== PCAP1 (Plasma membrane-associated cation-binding protein 1) in Arabidopsis thaliana ==

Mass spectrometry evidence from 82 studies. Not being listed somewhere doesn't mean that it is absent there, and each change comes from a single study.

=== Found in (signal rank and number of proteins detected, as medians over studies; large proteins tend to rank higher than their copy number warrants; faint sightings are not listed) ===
leaf trichomes: rank 3 of 940 (1 study)
root: rank 110 of 4800 (7 studies, 20 to 770)
leaf epidermis (Arabidopsis thaliana with Fusarium graminearum): rank 130 of 3600 (1 study)
leaf epidermis: rank 140 of 3700 (1 study)
whole plant: rank 240 of 4600 (5 studies, 67 to 530)
rosette: rank 230 of 3100 (4 studies, 110 to 360)
leaf: rank 190 of 2100 (17 studies, middle half 92 to 290)
seedling: rank 270 of 3800 (20 studies, middle half 170 to 390)
shoot: rank 370 of 4400 (5 studies, 100 to 740)
seedling (Arabidopsis thaliana with Actinacidiphila cocklensis): rank 380 of 2400 (1 study)
cultured cells: rank 480 of 3500 (3 studies, 280 to 1800)
seedling (Arabidopsis thaliana with Actinacidiphila bryophytorum): rank 420 of 2400 (1 study)
phyllosphere (Methylobacterium extorquens with Arabidopsis thaliana): rank 780 of 2200 (1 study)
cell suspension culture: rank 1900 of 4800 (1 study)
dry seed: rank 1500 of 2800 (1 study)
seed: rank 3000 of 7800 (1 study)

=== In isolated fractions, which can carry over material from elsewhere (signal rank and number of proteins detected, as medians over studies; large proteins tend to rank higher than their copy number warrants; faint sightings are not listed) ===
hypocotyl, membranes: rank 14 of 910 (1 study)
leaf, Golgi apparatus: rank 40 of 730 (1 study)
leaf, soluble fraction: rank 140 of 2000 (2 studies, 88 to 190)
leaf apoplast, apoplastic fluid (Arabidopsis thaliana with Albugo laibachii): rank 150 of 2000 (1 study)
seedling, culture medium: rank 110 of 950 (2 studies, 10 to 210)
root, plasma membrane: rank 260 of 4800 (1 study)
leaf, apoplastic fluid: rank 150 of 1300 (1 study)
seedling, heat-stable proteome: rank 110 of 650 (1 study)
leaf, membranes: rank 200 of 2000 (2 studies, 34 to 360)
chloroplasts: rank 270 of 3700 (1 study)
rosette, apoplast: rank 150 of 820 (1 study)
leaf, thylakoid membranes: rank 260 of 2000 (1 study)
cotyledon, soluble fraction: rank 280 of 1800 (1 study)
leaf apoplast, apoplastic fluid: rank 260 of 1400 (2 studies, 220 to 290)
cultured cells, clathrin-coated vesicles: rank 460 of 3400 (1 study)
leaf apoplast, apoplastic fluid (Arabidopsis thaliana with Albugo candida): rank 370 of 2000 (1 study)
shoot, thylakoids: rank 440 of 2600 (1 study)
hypocotyl, cytosol: rank 430 of 1700 (1 study)
leaf, cell wall: rank 640 of 2300 (1 study)

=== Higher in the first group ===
dry seeds of Arabidopsis thaliana; YFP-AFP2 overexpression vs dwa1 dwa2 double mutant, both in dwa1 dwa2 background: 3.3-fold (n=3)
rosette leaves of hydroponically grown Arabidopsis thaliana Col-0 plants; simultaneous copper and iron deficiency vs control: 1.7-fold (n=4)
seeds of Arabidopsis thaliana accession Cvi-0 vs seeds of Arabidopsis thaliana accession Col-0; Cvi-0 vs Col-0, imbibed seeds, monosomal fraction: 9.8-fold (n=3)
seeds of Arabidopsis thaliana accession Cvi-0 vs seeds of Arabidopsis thaliana accession Col-0; Cvi-0 vs Col-0, imbibed seeds, polysomal fraction: 5.7-fold (n=3)
rof1 rof2 double mutant Arabidopsis thaliana seedlings; heat acclimation (37 °C, 4.5 h) vs control 22 °C, rof1 rof2 double mutant: 1.6-fold (n=3)
Arabidopsis thaliana cell suspension cultures; light-grown vs dark-grown: 4.1-fold (n=4)
Arabidopsis thaliana Col-0 plants; carbon starvation vs control with carbon: 2.2-fold (n=4)
Arabidopsis thaliana Col-0 plants; nitrogen starvation vs control with nitrogen: 1.9-fold (n=4)
Arabidopsis thaliana plants; carbon starvation vs control with carbon, in atg5 knockout: 2.2-fold (n=4)
Arabidopsis thaliana plants; nitrogen starvation vs control with nitrogen, in atg5 knockout: 3.2-fold (n=4); this study has 4 more such comparisons

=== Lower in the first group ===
leaves of mature rosette of Arabidopsis thaliana; ciaf1-1 mutant vs wild type Col-0: 1.5-fold (n=2)
leaves of 5-week-old Arabidopsis thaliana Col-0 plants; 8 h high light vs normal light: 1.6-fold (n=4)
apoplastic cell wall-associated proteins extracted with CaCl2 from rosettes of Arabidopsis thaliana accession Col-0; cold acclimation vs non-acclimated: 2.1-fold (n=4)
seeds of Arabidopsis thaliana accession Col-0; imbibed (48 h) vs after-ripened seeds, monosomal fraction: 6.6-fold (n=3)
rof1 rof2 double mutant Arabidopsis thaliana seedlings vs wild-type Arabidopsis thaliana seedlings; rof1 rof2 double mutant vs wild type, both at 22 °C: 2.5-fold (n=3)

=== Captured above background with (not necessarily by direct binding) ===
transgenic Arabidopsis thaliana seedlings expressing TurboID fusions, grown 16 days on 14N or 15N medium; BIN2-YFP-TurboID vs YFP-YFP-TurboID proximity labeling: 6.5-fold (n=2)
streptavidin pull-downs from 5-day-old Arabidopsis thaliana whole seedlings; TurboID-YFP-LTI6b pull-down vs no-bait background control, in Col-0: quantified only in Col-0 LTI6b bait (n=3)
streptavidin pull-downs from biotin-treated Col-0 seedlings expressing TurboID-YFP-LTI6b vs streptavidin pull-downs from biotin-treated Col-0 seedlings without TurboID construct; TurboID-YFP-LTI6b pull-down vs untagged Col-0 background: quantified only in LTI6b in Col-0 (n=3)
streptavidin pull-downs from biotin-treated rhm1-1 mutant seedlings expressing TurboID-YFP-LTI6b vs streptavidin pull-downs from biotin-treated rhm1-1 mutant seedlings without TurboID construct; TurboID-YFP-LTI6b pull-down vs untagged rhm1-1 background: quantified only in LTI6b in rhm1-1 (n=3)
streptavidin pull-downs of biotinylated proteins from five-day-old Arabidopsis thaliana seedlings; TurboID-YFP-REM1.2 vs Col-0 without TurboID, both in 0.5 M sorbitol for 15 min: quantified only in REM1.2 sorbitol (n=3)

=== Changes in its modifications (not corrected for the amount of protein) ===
K151 ubiquitination (K-ε-GG) (Q96262): 10-day-old Arabidopsis thaliana seedlings; dexamethasone (10 µM, 6 h, VND7 induction) vs mock, in VND7-VP16-GR line: 2.6-fold higher (n=4)
K157 ubiquitination (K-ε-GG) (Q96262): 10-day-old Arabidopsis thaliana seedlings; dexamethasone (10 µM, 6 h, VND7 induction) vs mock, in VND7-VP16-GR line: 2.6-fold higher (n=4)
K173 ubiquitination (K-ε-GG) (Q96262): 10-day-old Arabidopsis thaliana seedlings; dexamethasone (10 µM, 6 h, VND7 induction) vs mock, in VND7-VP16-GR line: 1.8-fold higher (n=4)
K187 ubiquitination (K-ε-GG) (Q96262): 10-day-old Arabidopsis thaliana seedlings; dexamethasone (10 µM, 6 h, VND7 induction) vs mock, in VND7-VP16-GR line: 1.8-fold higher (n=4)